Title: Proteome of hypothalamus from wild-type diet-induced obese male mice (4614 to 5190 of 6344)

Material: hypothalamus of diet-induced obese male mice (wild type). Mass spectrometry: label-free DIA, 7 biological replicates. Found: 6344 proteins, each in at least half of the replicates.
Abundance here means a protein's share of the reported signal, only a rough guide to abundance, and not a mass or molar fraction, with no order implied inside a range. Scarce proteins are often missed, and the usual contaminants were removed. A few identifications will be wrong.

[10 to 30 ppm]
* Aacs – Acetoacetyl-CoA synthetase
* Aars2 – Alanine--tRNA ligase, mitochondrial
* Abcb4 – Phosphatidylcholine translocator ABCB4
* Acat3 – Acetyl-Coenzyme A acetyltransferase 3
* Acsl4 – Long-chain-fatty-acid--CoA ligase 4
* Adgrb2 – Adhesion G protein-coupled receptor B2
* Adgrb3 – Adhesion G protein-coupled receptor B3
* Akr1e2 – 1,5-anhydro-D-fructose reductase
* Akt2 – RAC-beta serine/threonine-protein kinase
* Amd2/Amd1 – S-adenosylmethionine decarboxylase proenzyme 2
* Ampd1 – AMP deaminase 1
* Ankle2 – Ankyrin repeat and LEM domain-containing protein 2
* Ankrd34b – Ankyrin repeat domain-containing protein 34B
* Ankrd50 – Isoform of A6H6J9, ANK_REP_REGION domain-containing protein
* Ano8 – Anoctamin-8
* Antxr1 – Anthrax toxin receptor 1
* Apba2 – Amyloid-beta A4 precursor protein-binding family A member 2
* Apip – Methylthioribulose-1-phosphate dehydratase
* Apoh – Beta-2-glycoprotein 1
* Arfgap3 – ADP-ribosylation factor GTPase-activating protein 3
* Arfgef2 – Brefeldin A-inhibited guanine nucleotide-exchange protein 2
* Arhgap17 – Rho GTPase-activating protein 17
* Arhgap6 – Rho GTPase-activating protein 6
* Arhgef10 – Rho guanine nucleotide exchange factor 10
* Arhgef17 – Rho guanine nucleotide exchange factor 17
* Armc8 – Armadillo repeat-containing protein 8
* Armh3 – Armadillo-like helical domain-containing protein 3
* Arsg – Arylsulfatase G
* Ascc3 – Activating signal cointegrator 1 complex subunit 3
* Atxn1 – Ataxin-1
* Bbs1 – BBSome complex member BBS1
* Bbs4 – BBSome complex member BBS4
* Bbs7 – BBSome complex member BBS7
* Bdnf – Neurotrophic factor BDNF precursor form
* Bod1 – Biorientation of chromosomes in cell division protein 1
* Bod1l – Biorientation of chromosomes in cell division protein 1-like 1
* Capn7 – Calpain-7
* Casp7 – Caspase-7
* Cavin3 – Caveolae-associated protein 3
* Cd34 – Hematopoietic progenitor cell antigen CD34
* Cdk5rap3 – CDK5 regulatory subunit-associated protein 3
* Cep131 – Centrosomal protein of 131 kDa
* Ces2a – Pyrethroid hydrolase Ces2a
* Cetn2 – Centrin-2
* Cfh – Complement factor H
* Chadl – Chondroadherin-like protein
* Chpt1 – Cholinephosphotransferase 1
* Cibar1 – CBY1-interacting BAR domain-containing protein 1
* Cntn3 – Contactin-3
* Col14a1 – Collagen alpha-1(XIV) chain
* Col1a1 – Collagen alpha-1(I) chain
* Col1a2 – Collagen alpha-2(I) chain
* Coq3 – Ubiquinone biosynthesis O-methyltransferase, mitochondrial
* Coq8a – Atypical kinase COQ8A, mitochondrial
* Cpne9 – Copine-9
* Cpsf2 – Cleavage and polyadenylation specificity factor subunit 2
* Cpsf3 – Cleavage and polyadenylation specificity factor subunit 3
* Cr1l – Complement component receptor 1-like protein
* Crabp1 – Cellular retinoic acid-binding protein 1
* Csf1r – Macrophage colony-stimulating factor 1 receptor
* Ctdsp1 – Carboxy-terminal domain RNA polymerase II polypeptide A small phosphatase 1
* Ctnnbl1 – Beta-catenin-like protein 1
* Ctsf – Cathepsin F
* Cyp2j6 – Cytochrome P450 2J6
* Cyp2s1 – Cytochrome P450 2S1
* Cyth1 – Cytohesin-1
* Dab2 – Disabled homolog 2
* Dbr1 – Lariat debranching enzyme
* Dcun1d2 – DCN1-like protein 2
* Ddrgk1 – DDRGK domain-containing protein 1
* Ddx21 – Nucleolar RNA helicase 2
* Dffa – DNA fragmentation factor subunit alpha
* Disp2 – Protein dispatched homolog 2
* Dnaja4 – DnaJ homolog subfamily A member 4
* Dock4 – Dedicator of cytokinesis protein 4
* Dpp9 – Dipeptidyl peptidase 9
* Dusp12 – Dual specificity protein phosphatase 12
* Edil3 – EGF-like repeat and discoidin I-like domain-containing protein 3
* Ednrb – Endothelin receptor type B
* Eef1akmt1 – EEF1A lysine methyltransferase 1
* Egfr – Epidermal growth factor receptor
* Eif2b2 – Translation initiation factor eIF2B subunit beta
* Eif6 – Eukaryotic translation initiation factor 6
* Elfn1 – Protein ELFN1
* Elmod2 – ELMO domain-containing protein 2
* Eml3 – Echinoderm microtubule-associated protein-like 3
* Eogt – EGF domain-specific O-linked N-acetylglucosamine transferase
* Epb42 – Protein 4.2
* Eps8 – Epidermal growth factor receptor kinase substrate 8
* Exosc5 – Exosome complex component RRP46
* Extl3 – Exostosin-like 3
* Faah – Fatty-acid amide hydrolase 1
* Fads6 – Fatty acid desaturase 6
* Fam110b – Protein FAM110B
* Fbp1 – Fructose-1,6-bisphosphatase 1
* Fbxo10 – F-box only protein 10
* Fdft1 – Squalene synthase
* Fdx1 – Adrenodoxin, mitochondrial
* Fhit – Bis(5'-adenosyl)-triphosphatase
* Fig4 – Polyphosphoinositide phosphatase
* Fkbp1b – Peptidyl-prolyl cis-trans isomerase FKBP1B
* Fmnl1 – Formin-like protein 1
* Fntb – Protein farnesyltransferase subunit beta
* Frg1 – Protein FRG1
* Frs2 – Fibroblast growth factor receptor substrate 2
* Gabarap – Gamma-aminobutyric acid receptor-associated protein
* Gatad2b – Transcriptional repressor p66-beta
* Gfm2 – Ribosome-releasing factor 2, mitochondrial
* Ggct – Gamma-glutamylcyclotransferase
* Gigyf2 – GRB10-interacting GYF protein 2
* Golga1 – Golgin subfamily A member 1
* Golga2 – Golgin subfamily A member 2
* Golga5 – Golgin subfamily A member 5
* Golgb1 – Golgi autoantigen, golgin subfamily b, macrogolgin 1
* Golph3 – Golgi phosphoprotein 3
* Gpc5 – Glypican-5
* Gpr107 – Protein GPR107
* Gprasp1 – G-protein coupled receptor-associated sorting protein 1
* Gprin3 – G protein-regulated inducer of neurite outgrowth 3
* Gpt2 – Alanine aminotransferase 2
* Gpx7 – Glutathione peroxidase 7
* Gria3 – Glutamate receptor 3
* Grip2 – Isoform of G3XA20, Glutamate receptor-interacting protein 2
* Grm4 – Metabotropic glutamate receptor 4
* Gtf2e1 – General transcription factor IIE subunit 1
* Gtf2e2 – General transcription factor IIE subunit 2
* Gulo – L-gulonolactone oxidase
* H1f10 – H15 domain-containing protein
* Hace1 – E3 ubiquitin-protein ligase HACE1
* Hacl1 – 2-hydroxyacyl-CoA lyase 1
* Hectd4 – HECT domain-containing protein
* Herc1 – HECT and RLD domain-containing E3 ubiquitin protein ligase family member 1
* Hpd – 4-hydroxyphenylpyruvate dioxygenase
* Hs1bp3 – HCLS1-binding protein 3
* Hspb8 – Heat shock protein beta-8
* Hycc1 – Hyccin
* Iap – IgE-binding protein
* Igf2r – Cation-independent mannose-6-phosphate receptor
* Ikbkg – NF-kappa-B essential modulator
* Il6st – Interleukin-6 receptor subunit beta
* Ilvbl – 2-hydroxyacyl-CoA lyase 2
* Insr – Insulin receptor
* Insyn2a – Isoform of Q3USH1, Inhibitory synaptic factor 2A
* Ints5 – Integrator complex subunit 5
* Ipo9 – Importin-9
* Irs2 – Insulin receptor substrate 2
* Islr2 – Immunoglobulin superfamily containing leucine-rich repeat protein 2
* Itga7 – Isoform of Q61738, Integrin_alpha2 domain-containing protein
* Itih5 – Inter-alpha-trypsin inhibitor heavy chain H5
* Itpk1 – Inositol-tetrakisphosphate 1-kinase
* Jcad – Junctional cadherin 5-associated protein
* Kank4 – KN motif and ankyrin repeat domain-containing protein 4
* Kcnh2 – Voltage-gated inwardly rectifying potassium channel KCNH2
* Kcnn3 – Small conductance calcium-activated potassium channel protein 3
* Kcnt1 – Potassium channel subfamily T member 1
* Kif21b – Kinesin-like protein KIF21B
* Kndc1 – Kinase non-catalytic C-lobe domain-containing protein 1
* Lamtor3 – Ragulator complex protein LAMTOR3
* Larp4b – La-related protein 4B
* Las1l – Ribosomal biogenesis protein LAS1L
* Lemd2 – LEM domain-containing protein 2
* Lnpk – Endoplasmic reticulum junction formation protein lunapark
* Lysmd1 – LysM and putative peptidoglycan-binding domain-containing protein 1
* M6pr – Cation-dependent mannose-6-phosphate receptor
* Mad1l1 – Mitotic spindle assembly checkpoint protein MAD1
* Man1b1 – Endoplasmic reticulum mannosyl-oligosaccharide 1,2-alpha-mannosidase
* Mapk8ip1 – C-Jun-amino-terminal kinase-interacting protein 1
* Mapk9 – Mitogen-activated protein kinase 9
* Mast3 – Microtubule-associated serine/threonine-protein kinase 3
* Mb – Myoglobin
* Mcfd2 – Multiple coagulation factor deficiency protein 2 homolog
* Mcm7 – DNA replication licensing factor MCM7
* Mcmbp – Mini-chromosome maintenance complex-binding protein
* Med8 – Mediator of RNA polymerase II transcription subunit 8
* Megf10 – Multiple epidermal growth factor-like domains protein 10
* Mertk – Tyrosine-protein kinase Mer
* Mettl9 – Protein-L-histidine N-pros-methyltransferase
* Mfge8 – Lactadherin
* MGI:2385132 – Splicing factor C9orf78 homolog
* Mindy1 – Ubiquitin carboxyl-terminal hydrolase MINDY-1
* Minpp1 – Multiple inositol polyphosphate phosphatase 1
* Mlf1 – Myeloid leukemia factor 1
* Mme – Neprilysin
* Mrpl27 – Large ribosomal subunit protein bL27m
* Mrpl4 – Large ribosomal subunit protein uL4m
* Mrpl40 – Large ribosomal subunit protein mL40
* Mrpl41 – Large ribosomal subunit protein mL41
* Mrpl42 – Large ribosomal subunit protein mL42
* Mrps18b – Small ribosomal subunit protein mS40
* Mrps31 – Small ribosomal subunit protein mS31
* Mta3 – Metastasis-associated protein MTA3
* Myl4 – Myosin light chain 4
* Myo1b – Isoform of P46735, Myo1b protein
* Naa50 – N-alpha-acetyltransferase 50
* Ncoa1 – Nuclear receptor coactivator 1
* Nek4 – Serine/threonine-protein kinase Nek4
* Nek9 – Serine/threonine-protein kinase Nek9
* Nexn – Nexilin
* Ngly1 – Peptide-N(4)-(N-acetyl-beta-glucosaminyl)asparagine amidase
* Nme7 – Nucleoside diphosphate kinase homolog 7
* Nr3c1 – Glucocorticoid receptor
* Nup133 – Nuclear pore complex protein Nup133
* Nup160 – Nuclear pore complex protein Nup160
* Nup214 – Nuclear pore complex protein Nup214
* Ogfod2 – 2-oxoglutarate and iron-dependent oxygenase domain-containing protein 2
* Ogfrl1 – Opioid growth factor receptor-like protein 1
* Osgep – tRNA N6-adenosine threonylcarbamoyltransferase
* Otud7b – OTU domain-containing protein 7B
* Pak5 – Serine/threonine-protein kinase PAK 5
* Palmd – Palmdelphin
* Paxbp1 – PAX3- and PAX7-binding protein 1
* Pbxip1 – Pre-B-cell leukemia transcription factor-interacting protein 1
* Pcdh7 – Protocadherin 7
* Pcmtd1 – Protein-L-isoaspartate O-methyltransferase domain-containing protein 1
* Pdlim1 – PDZ and LIM domain protein 1
* Pdlim7 – PDZ and LIM domain protein 7
* Pds5a – Sister chromatid cohesion protein PDS5 homolog A
* Pelp1 – Proline-, glutamic acid- and leucine-rich protein 1
* Pgghg – Protein-glucosylgalactosylhydroxylysine glucosidase
* Pgm2 – Phosphopentomutase
* Phc2 – Polyhomeotic-like protein 2
* Phka2 – Phosphorylase b kinase regulatory subunit alpha, liver isoform
* Phkg1 – Phosphorylase b kinase gamma catalytic chain, skeletal muscle/heart isoform
* Phospho1 – Phosphoethanolamine/phosphocholine phosphatase
* Pid1 – PTB-containing, cubilin and LRP1-interacting protein
* Pik3c3 – Phosphatidylinositol 3-kinase catalytic subunit type 3
* Pik3cb – Phosphatidylinositol 4,5-bisphosphate 3-kinase catalytic subunit beta isoform
* Pik3r2 – Phosphatidylinositol 3-kinase regulatory subunit beta
* Pip4p1 – Type 1 phosphatidylinositol 4,5-bisphosphate 4-phosphatase
* Pla2g6 – 85/88 kDa calcium-independent phospholipase A2
* Plcl1 – Inactive phospholipase C-like protein 1
* Pld2 – Phospholipase D2
* Plekhb2 – Pleckstrin homology domain-containing family B member 2
* Plg – Plasminogen
* Plppr2 – Phospholipid phosphatase-related protein type 2
* Pmm2 – Phosphomannomutase 2
* Pofut1 – GDP-fucose protein O-fucosyltransferase 1
* Polr2a – DNA-directed RNA polymerase II subunit RPB1
* Polr2h – DNA-directed RNA polymerases I, II, and III subunit RPABC3
* Ppat – Amidophosphoribosyltransferase
* Ppwd1 – Peptidylprolyl isomerase domain and WD repeat-containing protein 1
* Prelp – Prolargin
* Psmb10 – Proteasome subunit beta type-10
* Ptgfrn – Prostaglandin F2 receptor negative regulator
* Ptn – Pleiotrophin
* Ptpn1 – Tyrosine-protein phosphatase non-receptor type 1
* Ptprk – Receptor-type tyrosine-protein phosphatase kappa
* Pvr – Poliovirus receptor
* Pwwp3a – PWWP domain-containing DNA repair factor 3A
* Qsox1 – Sulfhydryl oxidase 1
* Rbm26 – RNA-binding protein 26
* Rbm6 – RNA-binding motif protein 6
* Rdh11 – Retinol dehydrogenase 11
* Rell2 – RELT-like protein 2
* Renbp – N-acylglucosamine 2-epimerase
* Rictor – Rapamycin-insensitive companion of mTOR
* Rin1 – Ras and Rab interactor 1
* Rmc1 – Regulator of MON1-CCZ1 complex
* Rnf121 – E3 ubiquitin ligase Rnf121
* Rnf181 – E3 ubiquitin-protein ligase RNF181
* Rpap1 – RNA polymerase II-associated protein 1
* Rprd1a – Regulation of nuclear pre-mRNA domain-containing protein 1A
* Rprd2 – Regulation of nuclear pre-mRNA domain-containing protein 2
* Rps6ka5 – Ribosomal protein S6 kinase alpha-5
* Rragd – Ras-related GTP-binding protein D
* Rrp1 – Ribosomal RNA processing protein 1 homolog A
* Rsph9 – Radial spoke head protein 9 homolog
* Sap18 – Histone deacetylase complex subunit SAP18
* Scg3 – Secretogranin-3
* Scn1a – Sodium channel protein type 1 subunit alpha
* Scn2b – Sodium channel regulatory subunit beta-2
* Sdcbp – Syntenin-1
* Sdf4 – 45 kDa calcium-binding protein
* Sdsl – Serine dehydratase-like
* Sec62 – Translocation protein SEC62
* Senp8 – Sentrin-specific protease 8
* Serac1 – Protein SERAC1
* Sf3b6 – Splicing factor 3B subunit 6
* Sgpl1 – Sphingosine-1-phosphate lyase 1
* Shc1 – SHC-transforming protein 1
* Slc22a4 – Solute carrier family 22 member 4
* Slc25a16 – Solute carrier family 25 member 16
* Slc43a2 – Large neutral amino acids transporter small subunit 4
* Slc4a7 – Isoform of Q8BTY2, Anion exchange protein
* Slc8a3 – Sodium/calcium exchanger 3
* Slc9a5 – Sodium/hydrogen exchanger 5
* Slitrk5 – SLIT and NTRK-like protein 5
* Smarcal1 – SWI/SNF-related matrix-associated actin-dependent regulator of chromatin subfamily A-like protein 1
* Smpd2 – Sphingomyelin phosphodiesterase 2
* Snrk – SNF-related serine/threonine-protein kinase
* Spats2l – SPATS2-like protein
* Sptlc1 – Serine palmitoyltransferase 1
* Srp14 – Signal recognition particle 14 kDa protein
* Srp72 – Isoform of F8VQC1, Signal recognition particle subunit SRP72
* Srprb – Signal recognition particle receptor subunit beta
* Ss18l1 – Calcium-responsive transactivator
* Stard10 – START domain-containing protein 10
* Stk25 – Serine/threonine-protein kinase 25
* Supt16h – FACT complex subunit SPT16
* Tapbp – Tapasin
* Tatdn1 – Deoxyribonuclease TATDN1
* Tbl1x – F-box-like/WD repeat-containing protein TBL1X
* Tcaf1 – TRPM8 channel-associated factor 1
* Tceal3 – Transcription elongation factor A protein-like 3
* Tecpr2 – Tectonin beta-propeller repeat-containing 2
* Tex10 – Testis-expressed protein 10
* Tfe3 – Transcription factor E3
* Thnsl2 – Threonine synthase-like 2
* Tiam2 – Rho guanine nucleotide exchange factor TIAM2
* Tmem121b – Transmembrane protein 121B
* Tmem167a – Protein kish-A
* Tmem222 – Transmembrane protein 222
* Tmem94 – Transmembrane protein 94
* Tnks1bp1 – 182 kDa tankyrase-1-binding protein
* Tnpo1 – Isoform of Q8BFY9, Importin N-terminal domain-containing protein
* Top1 – DNA topoisomerase 1
* Tor1aip1 – Torsin-1A-interacting protein 1
* Tpd52l1 – Tumor protein D53
* Trabd – TraB domain-containing protein
* Ttc9b – Tetratricopeptide repeat protein 9B
* Ubac2 – Ubiquitin-associated domain-containing protein 2
* Ubl5 – Ubiquitin-like protein 5
* Ubxn2b – UBX domain-containing protein 2B
* Ugt1a5 – UDP-glucuronosyltransferase
* Ugt2a3 – UDP-glucuronosyltransferase 2A3
* Uhrf1bp1 – Chorein_N domain-containing protein
* Uqcc1 – Ubiquinol-cytochrome c reductase complex assembly factor 1
* Usp12 – Ubiquitin carboxyl-terminal hydrolase 12
* Usp20 – Ubiquitin carboxyl-terminal hydrolase 20
* Usp25 – Ubiquitin carboxyl-terminal hydrolase 25
* Uvrag – UV radiation resistance-associated protein
* Vac14 – Protein VAC14 homolog
* Vamp8 – Vesicle-associated membrane protein 8
* Vip – VIP peptides
* Vps37a – Vacuolar protein sorting-associated protein 37A
* Vps8 – Vacuolar protein sorting-associated protein 8 homolog
* Vrk1 – Serine/threonine-protein kinase VRK1
* Wars2 – Tryptophan--tRNA ligase, mitochondrial
* Wbp11 – WW domain-binding protein 11
* Wdr18 – WD repeat-containing protein 18
* Xdh – Xanthine dehydrogenase/oxidase
* Xpr1 – Solute carrier family 53 member 1
* Xrn2 – 5'-3' exoribonuclease 2
* Yipf6 – Protein YIPF6
* Ythdc1 – YTH domain-containing protein 1
* Ythdf3 – YTH domain-containing family protein 3
* Yy1 – Transcriptional repressor protein YY1
* Zbtb8os – Protein archease
* Zc3h18 – Zinc finger CCCH domain-containing protein 18
* Zdbf2 – Isoform of Q5SS00, DBF4-type domain-containing protein
* Zfand6 – AN1-type zinc finger protein 6
* Znf385a – Zinc finger protein 385A
* Zyx – Zyxin

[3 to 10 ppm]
* Acacb – Acetyl-CoA carboxylase 2
* Acox3 – Peroxisomal acyl-coenzyme A oxidase 3
* Actl6a – Actin-like protein 6A
* Akap10 – A-kinase anchor protein 10, mitochondrial
* Alas1 – 5-aminolevulinate synthase, non-specific, mitochondrial
* Ambp – Protein AMBP
* Ankrd13a – Ankyrin repeat domain-containing protein 13A
* Apod – Apolipoprotein D
* Aqr – RNA helicase aquarius
* Arhgap25 – Rho GTPase-activating protein 25
* Arhgef4 – Isoform of Q7TNR9, Rho guanine nucleotide exchange factor 4
* Arpp21 – cAMP-regulated phosphoprotein 21
* Asph – Aspartyl/asparaginyl beta-hydroxylase
* Atg5 – Autophagy protein 5
* Bche – Cholinesterase
* Bloc1s5 – Biogenesis of lysosome-related organelles complex 1 subunit 5
* Borcs6 – BLOC-1-related complex subunit 6
* Btd – Biotinidase
* Ca5b – Carbonic anhydrase 5B, mitochondrial
* Cacnb4 – Voltage-dependent L-type calcium channel subunit beta-4
* Cast – Calpastatin
* Cd36 – Platelet glycoprotein 4
* Cd93 – Complement component C1q receptor
* Cdc23 – Cell division cycle protein 23 homolog
* Cebpz – CCAAT/enhancer-binding protein zeta
* Cfap20 – Cilia- and flagella-associated protein 20
* Chac2 – Putative glutathione-specific gamma-glutamylcyclotransferase 2
* Chmp2b – Charged multivesicular body protein 2b
* Clcn7 – H(+)/Cl(-) exchange transporter 7
* Cntnap5a – Contactin-associated protein like 5-1
* Cpn1 – Carboxypeptidase N catalytic chain
* Cpsf1 – Cleavage and polyadenylation specificity factor subunit 1
* Crot – Peroxisomal carnitine O-octanoyltransferase
* Cttnbp2nl – CTTNBP2 N-terminal-like protein
* Ctu2 – Cytoplasmic tRNA 2-thiolation protein 2
* Custos – Protein CUSTOS
* Cyp20a1 – Cytochrome P450 20A1
* Cyp2j5 – Cytochrome P450 2J5
* Daglb – Diacylglycerol lipase-beta
* Dennd10 – DENN domain-containing protein 10
* Dennd5a – DENN domain-containing protein 5A
* Depdc5 – GATOR1 complex protein DEPDC5
* Dmwd – Dystrophia myotonica WD repeat-containing protein
* Dnm2 – Dynamin-2
* Dpy30 – Protein dpy-30 homolog
* Dusp19 – Dual specificity protein phosphatase 19
* Dxo – Isoform of O70348, Decapping nuclease
* Efnb1 – Ephrin-B1
* Eif2b3 – NTP_transferase domain-containing protein
* Eif4e2 – Eukaryotic translation initiation factor 4E type 2
* Elapor2 – Endosome/lysosome-associated apoptosis and autophagy regulator family member 2
* Emc9 – ER membrane protein complex subunit 9
* Enpp1 – Ectonucleotide pyrophosphatase/phosphodiesterase family member 1
* Epb41l5 – Band 4.1-like protein 5
* Ephb6 – Ephrin type-B receptor 6
* Ercc2 – General transcription and DNA repair factor IIH helicase subunit XPD
* Ercc4 – DNA repair endonuclease XPF
* Exd2 – Exonuclease 3'-5' domain-containing protein 2
* Exosc6 – Exosome complex component MTR3
* F11r – Junctional adhesion molecule A
* Fam20b – Glycosaminoglycan xylosylkinase
* Fam81a – Protein FAM81A
* Fastkd2 – FAST kinase domain-containing protein 2, mitochondrial
* Fbxo42 – F-box only protein 42
* Fkbp15 – FK506-binding protein 15
* Fmc1 – Protein FMC1 homolog
* Gabrg1 – Gamma-aminobutyric acid receptor subunit gamma-1
* Gatc – Glutamyl-tRNA(Gln) amidotransferase subunit C, mitochondrial
* Gchfr – GTP cyclohydrolase 1 feedback regulatory protein
* Gfra1 – GDNF family receptor alpha-1
* Ghdc – GH3 domain-containing protein
* Gng11 – Guanine nucleotide-binding protein G(I)/G(S)/G(O) subunit gamma-11
* Grb14 – Growth factor receptor-bound protein 14
* Grid1 – Glutamate receptor ionotropic, delta-1
* Gusb – Beta-glucuronidase
* Hdac1 – Histone deacetylase 1
* Hdac4 – Histone deacetylase 4
* Hnf1a – Hepatocyte nuclear factor 1-alpha
* Hsd11b1 – 11-beta-hydroxysteroid dehydrogenase 1
* Iftap – Intraflagellar transport-associated protein
* Igfbp5 – Insulin-like growth factor-binding protein 5
* Ighg3 – Ig gamma-3 chain C region
* Ikbkb – Inhibitor of nuclear factor kappa-B kinase subunit beta
* Il1rap – Interleukin-1 receptor accessory protein
* Il33 – Interleukin-33
* Ipo11 – Importin-11
* Itgam – Integrin alpha-M
* Itih4 – Inter alpha-trypsin inhibitor, heavy chain 4
* Kcna4 – Potassium voltage-gated channel subfamily A member 4
* Kcnab3 – Isoform of P97382, Aldo_ket_red domain-containing protein
* Kifc2 – Kinesin-like protein KIFC2
* Kit – Mast/stem cell growth factor receptor Kit
* Lama2 – Laminin subunit alpha-2
* Lama5 – Laminin subunit alpha-5
* Lpcat3 – Lysophospholipid acyltransferase 5
* Lpp – Lipoma-preferred partner homolog
* Lrch3 – DISP complex protein LRCH3
* Lsm14a – Protein LSM14 homolog A
* Lsp1 – Lymphocyte-specific protein 1
* Lztfl1 – Leucine zipper transcription factor-like protein 1
* Magt1 – Dolichyl-diphosphooligosaccharide--protein glycosyltransferase subunit MAGT1
* Man2b2 – Epididymis-specific alpha-mannosidase
* Manba – Beta-mannosidase
* Map3k7 – Mitogen-activated protein kinase kinase kinase 7
* Mavs – Mitochondrial antiviral-signaling protein
* Mettl16 – RNA N(6)-adenosine-methyltransferase METTL16
* Mgrn1 – E3 ubiquitin-protein ligase MGRN1
* Mkln1 – Muskelin
* Mkrn1 – E3 ubiquitin-protein ligase makorin-1
* Mkrn2 – E3 ubiquitin-protein ligase makorin-2
* Mob2 – MOB kinase activator 2
* Mphosph10 – U3 small nucleolar ribonucleoprotein protein MPP10
* Mroh1 – Maestro heat-like repeat-containing protein family member 1
* Mrpl55 – Large ribosomal subunit protein mL55
* Mrpl57 – Large ribosomal subunit protein mL63
* Mrps24 – Small ribosomal subunit protein uS3m
* Msmo1 – Methylsterol monooxygenase 1
* Myl3 – Myosin light chain 3
* Mylk – Myosin light chain kinase, smooth muscle
* Nell2 – Protein kinase C-binding protein NELL2
* Nhsl2 – NHS-like protein 2
* Nmnat3 – Nicotinamide/nicotinic acid mononucleotide adenylyltransferase 3
* Nudt7 – Peroxisomal coenzyme A diphosphatase NUDT7
* Nxf1 – Nuclear RNA export factor 1
* Optn – Optineurin
* Oxnad1 – Oxidoreductase NAD-binding domain-containing protein 1
* P2rx7 – P2X purinoceptor 7
* Pak1ip1 – p21-activated protein kinase-interacting protein 1
* Pak4 – Serine/threonine-protein kinase PAK 4
* Pank1 – Pantothenate kinase 1
* Papss2 – Bifunctional 3'-phosphoadenosine 5'-phosphosulfate synthase 2
* Parva – Alpha-parvin
* Pcdhgc3 – Protocadherin gamma C3
* Pdcl – Phosducin-like protein
* Pdgfrb – Platelet-derived growth factor receptor beta
* Peak1 – Inactive tyrosine-protein kinase PEAK1
* Peg3 – Paternally-expressed gene 3 protein
* Pf4 – Platelet factor 4
* Phyh – Phytanoyl-CoA dioxygenase, peroxisomal
* Pja1 – E3 ubiquitin-protein ligase Praja-1
* Pon1 – Serum paraoxonase/arylesterase 1
* Ppfibp1 – Liprin-beta-1
* Ppil3 – Peptidyl-prolyl cis-trans isomerase-like 3
* Pptc7 – Protein phosphatase PTC7 homolog
* Prcc – Papillary Renal Cell carcinoma (Translocation-associated)
* Prkaa2 – 5'-AMP-activated protein kinase catalytic subunit alpha-2
* Prp4k – Serine/threonine-protein kinase PRP4 homolog
* Ptprc – Receptor-type tyrosine-protein phosphatase C
* Ptprj – Receptor-type tyrosine-protein phosphatase eta
* Pxn – Paxillin
* Pycard – Apoptosis-associated speck-like protein containing a CARD
* Qrsl1 – Glutamyl-tRNA(Gln) amidotransferase subunit A, mitochondrial
* Rab15 – Ras-related protein Rab-15
* Ralgps1 – Ras-specific guanine nucleotide-releasing factor RalGPS1
* Rb1cc1 – RB1-inducible coiled-coil protein 1
* Rbm33 – RNA-binding protein 33
* Rbsn – Rabenosyn-5
* Retreg1 – Reticulophagy regulator 1
* Rint1 – RAD50-interacting protein 1
* Rnf25 – E3 ubiquitin-protein ligase RNF25
* Rpa2 – Replication protein A 32 kDa subunit
* Rpl37 – Large ribosomal subunit protein eL37
* Rtf2 – Replication termination factor 2
* S100a16 – Protein S100-A16
* Saa4 – Serum amyloid A-4 protein
* Scly – Selenocysteine lyase
* Sec11a – Signal peptidase complex catalytic subunit SEC11A
* Sestd1 – SEC14 domain and spectrin repeat-containing protein 1
* Sf3b4 – Splicing factor 3B subunit 4
* Shank2 – SH3 and multiple ankyrin repeat domains protein 2
* Shtn1 – Shootin-1
* Sipa1l2 – Signal-induced proliferation-associated 1-like protein 2
* Skic3 – Superkiller complex protein 3
* Slco3a1 – Solute carrier organic anion transporter family member 3A1
* Smchd1 – Structural maintenance of chromosomes flexible hinge domain-containing protein 1
* Smg1 – Serine/threonine-protein kinase SMG1
* Snrpf – Small nuclear ribonucleoprotein F
* Snx24 – Sorting nexin-24
* Sos2 – Son of sevenless homolog 2
* Sowahc – Ankyrin repeat domain-containing protein SOWAHC
* Sox9 – Transcription factor SOX-9
* Spast – Spastin
* Spata2 – Spermatogenesis-associated protein 2
* Srp19 – Isoform of Q9D7A6, Signal recognition particle 19 kDa protein
* Srxn1 – Sulfiredoxin-1
* St3gal1 – CMP-N-acetylneuraminate-beta-galactosamide-alpha-2,3-sialyltransferase 1
* Stag1 – Cohesin subunit SA-1
* Steap3 – Isoform of Q8CI59, Metalloreductase STEAP3
* Strbp – Spermatid perinuclear RNA-binding protein
* Strip1 – Striatin-interacting protein 1
* Synj2 – Synaptojanin-2
* Synm – Synemin
* Tbc1d15 – TBC1 domain family member 15
* Tbc1d22a – TBC1 domain family member 22A
* Tbc1d8b – TBC1 domain family member 8B
* Tdrp – Testis development-related protein
* Thoc2 – THO complex subunit 2
* Tmed8 – Protein TMED8
* Tmeff2 – Tomoregulin-2
* Tmem63c – Osmosensitive cation channel TMEM63C
* Tnc – Tenascin
* Tns2 – Tensin-2
* Toe1 – Target of EGR1 protein 1
* Tor1aip2 – Torsin-1A-interacting protein 2
* Tor1b – Torsin-1B
* Trip4 – Activating signal cointegrator 1
* Txnl4a – Thioredoxin-like protein 4A
* Ube4b – Ubiquitin conjugation factor E4 B
* Uxs1 – UDP-glucuronic acid decarboxylase 1
* Vldlr – Very low-density lipoprotein receptor
* Vps35l – VPS35 endosomal protein-sorting factor-like
* Vrk3 – Serine/threonine-protein kinase VRK3
* Wasf2 – Actin-binding protein WASF2
* Wdr73 – Integrator complex assembly factor WDR73
* Wdr81 – WD repeat-containing protein 81
* Wwc2 – Protein WWC2
* Yap1 – Transcriptional coactivator YAP1
* Ybx1 – Y-box-binding protein 1
* Zbtb16 – Zinc finger and BTB domain-containing 16
* Zc3h11a – Zinc finger CCCH domain-containing protein 11A
* Zcchc18 – Zinc finger CCHC domain-containing protein 18
* Zfp37 – Zinc finger protein 37
* Zfp92 – Zinc finger protein 92
* Zpr1 – Zinc finger protein ZPR1